Title: N-Acetylglycine

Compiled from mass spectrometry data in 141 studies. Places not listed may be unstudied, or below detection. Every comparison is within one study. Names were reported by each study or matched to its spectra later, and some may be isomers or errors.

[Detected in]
• blood plasma (Homo sapiens) | 21 studies
• blood serum (Mus musculus) | 16 studies
• liver (Mus musculus) | 11 studies
• blood serum (Homo sapiens) | 9 studies
• blood plasma (Mus musculus) | 9 studies
• feces (Homo sapiens) | 5 studies
• heart (Mus musculus) | 5 studies
• skeletal muscle (Bos taurus) | 3 studies
• urine (Homo sapiens) | 3 studies
• kidney (Mus musculus) | 3 studies
• uterine fluid (Bos taurus) | 2 studies
• blood serum (Canis lupus familiaris) | 2 studies
• CD8 T cells (Mus musculus) | 2 studies
• lung (Mus musculus) | 2 studies
• brain (Mus musculus) | 2 studies
• colon (Mus musculus) | 2 studies
• right ventricle (Rattus norvegicus) | 2 studies
• whole animal (Aphaenogaster picea) | 1 study
• blood serum (Bos indicus) | 1 study
• blood plasma (Bos taurus) | 1 study
• aortic endothelial cells (Bos taurus) | 1 study
• L1 larva (Caenorhabditis elegans) | 1 study
• cultured cells (Candida albicans) | 1 study
• MDCK cells (Canis lupus familiaris) | 1 study
• embryo (Danio rerio) | 1 study
• larva (Danio rerio) | 1 study
• fruit (Eriobotrya japonica) | 1 study
• cultured cells (Escherichia coli) | 1 study
• pancreas (Homo sapiens) | 1 study
• pancreatic cyst fluid (Homo sapiens) | 1 study
• blood serum (Homo sapiens with Plasmodium falciparum) | 1 study
• liver (Homo sapiens) | 1 study
• HOG cells (Homo sapiens) | 1 study
• intestinal lumen (Homo sapiens) | 1 study
• stool (Homo sapiens) | 1 study
• blood (Homo sapiens) | 1 study
• neutrophils (Homo sapiens) | 1 study
• K562 cells (Homo sapiens) | 1 study
• esophagus (Homo sapiens) | 1 study
• red blood cells (Homo sapiens) | 1 study
• cerebrospinal fluid (Homo sapiens) | 1 study
• glioblastoma cells (Homo sapiens) | 1 study
• HEK293T cells (Homo sapiens) | 1 study
• iPSC-derived forebrain neurons (Homo sapiens) | 1 study
• iPSC-derived forebrain excitatory neurons (Homo sapiens) | 1 study
• glioma stem cells (Homo sapiens) | 1 study
• liver (Macaca fascicularis) | 1 study
• blood serum (Macaca fascicularis) | 1 study
• hepatic portal vein serum (Macaca fascicularis) | 1 study
• cecal contents (Mus musculus) | 1 study
• cecal contents (Mus musculus with Clostridioides difficile) | 1 study
• blood (Mus musculus) | 1 study
• feces (Mus musculus) | 1 study
• kidney cortex (Mus musculus) | 1 study
• small intestine contents (Mus musculus) | 1 study
• urine (Mus musculus with Citrobacter portucalensis) | 1 study
• blood plasma (Mus musculus with Plasmodium chabaudi) | 1 study
• embryonic liver (Mus musculus) | 1 study
• colon mucosa (Mus musculus) | 1 study
• amygdala (Mus musculus) | 1 study
• hippocampus (Mus musculus) | 1 study
• bronchoalveolar lavage fluid (Mus musculus) | 1 study
• cerebral cortex (Mus musculus) | 1 study
• lung tumor-derived cell lines (Mus musculus) | 1 study
• gastrocnemius muscle (Mus musculus) | 1 study
• splenic Tfh cells (Mus musculus) | 1 study
• rumen fluid (Ovis aries) | 1 study
• amniotic fluid (Rattus norvegicus) | 1 study
• liver (Rattus norvegicus) | 1 study
• cerebrospinal fluid (Rattus norvegicus) | 1 study
• blood serum (Rattus norvegicus) | 1 study
• blood plasma (Rattus norvegicus) | 1 study
• adult female worms (Schistosoma mansoni) | 1 study
• blood plasma (Tamiasciurus hudsonicus) | 1 study
• flag leaf (Triticum aestivum) | 1 study
• tadpole (Xenopus tropicalis) | 1 study
• tail (Xenopus tropicalis) | 1 study
• whole tadpole (Xenopus tropicalis) | 1 study
• stromatolite mat (microbial community) | 1 study
• dental plaque (microbial community with Homo sapiens) | 1 study
• cecal microbiota (microbial community) | 1 study
• feces (microbial community with Canis lupus familiaris) | 1 study
• feces (microbial community with Homo sapiens) | 1 study

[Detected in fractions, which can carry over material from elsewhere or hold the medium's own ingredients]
• cultured cells, culture medium (Eggerthella lenta) | 1 study
• cultured cells, culture medium (Escherichia coli) | 1 study
• cultured cells, culture medium (Limosilactobacillus reuteri) | 1 study

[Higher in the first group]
• high-dose glucagon infusion 71 h vs before infusion, in blood plasma of healthy adults with overweight or obesity: 1.9× (n=10)
• ozone vs air exposure, both on normal drinking water, in serum of adult male C57BL/6J mice: 2.2× (n=8)
• 16 h fast vs fed, wild type, in serum of 15-month-old male mice: 4.6× (n=6)
• 4 h fast vs fed, wild type, in serum of 15-month-old male mice: 2.8× (n=6)
• 16 h fast vs fed, SIRT1 overexpression, in serum of 15-month-old male mice: 4.6× (n=7)
• 4 h fast vs fed, SIRT1 overexpression, in serum of 15-month-old male mice: 3.1× (n=7); this study has 3 more such comparisons
• 8% hypoxia for 2 days vs normoxia, in serum of mice: 3.6× (n=8)
• 24 h fasted vs fed, both saline-treated, in serum of adult male mice: 5.4× (n=4)
• offspring high-fat diet vs control diet, mothers on control diet, in serum of adult male C57BL/6J mice: 2.1× (n=7)
• fasted vs fed in TgL mice after tamoxifen, in serum of adult mice: 3× (n=4)
• STZ plus high-fat diet (STAM) vs control at 7 weeks of age, in serum of male C57BL/6 STAM-model mice at 7 weeks of age: 2.7× (n=5)
• bleomycin (1 week) vs saline, in bronchoalveolar lavage fluid of adult male C57BL/6 mice: 2.1× (n=6)
• Limosilactobacillus reuteri culture vs uninoculated medium, in culture supernatant of Lactobacillus reuteri grown anaerobically in modified BHI broth vs uninoculated modified BHI broth processed like culture supernatants: 39× (n=4)
• LPS (1 mg/kg, 18 h) vs sham control, in hearts of aged (24-month-old) male C57BL/6J mice: 2.4× (n=5)
• LPS (3 mg/kg, 18 h) vs sham control, in hearts of young adult (10-week-old) male C57BL/6J mice: 4.4× (n=6)
• human IMPDH2 S160del overexpression vs uninjected, in whole stage 41 Xenopus tropicalis tadpoles: 1.9× (n=5)
• human IMPDH2 S160del vs wild-type human IMPDH2 overexpression, in whole stage 41 Xenopus tropicalis tadpoles: 1.7× (n=5)

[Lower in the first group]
• obesity without neuropathy vs lean controls, in blood plasma of obese adults vs blood plasma of lean adults without neuropathy: 1.6× (n=43)
• obese with neuropathy vs lean controls, in blood plasma of obese adults vs blood plasma of lean adults without neuropathy: 1.7× (n=43)
• ad libitum vs isocaloric feeding, both non-cachectic C26, in serum of adult male CD2F1 mice bearing C26 colon carcinoma tumors: 2.7× (n=10)
• Citrobacter rodentium infection vs untreated, in wild-type mice, in colon tissue of adult wild-type C57BL/6 mice: 2.6× (n=5)
• intestinal epithelium-specific TIGAR knockout vs wild type, both with DSS, in colon tissue of TIGAR-floxed mice: 2.1× (n=3)
• Enterocloster clostridioformis culture vs uninoculated medium, in culture supernatant of Enterocloster clostridioformis grown anaerobically in modified BHI broth vs uninoculated modified BHI broth processed like culture supernatants: 1.7× (n=4)
• week 2 vs week 1 after diagnosis, in stool of people with primary Clostridioides difficile infection: 2.2× (n=46)
• week 4 vs week 1 after diagnosis, in stool of people with primary Clostridioides difficile infection: 4.2× (n=36)
• TB-peptide after LPS vs LPS alone (3 mg/kg LPS, 18 h), in hearts of young adult (10-week-old) male C57BL/6J mice: 2× (n=6)